## Felis catus ARL3 ARF like GTPase 3 [A0ABI7XCL9]

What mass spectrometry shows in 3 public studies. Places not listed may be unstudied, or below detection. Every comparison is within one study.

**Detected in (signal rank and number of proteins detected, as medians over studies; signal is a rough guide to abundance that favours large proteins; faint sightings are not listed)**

- brain [#640 of 1300 (1 study)]
- renal medulla [#1000 of 2400 (1 study)]
- oocytes [#1300 of 3200 (1 study)]
- renal cortex [#1500 of 2600 (1 study)]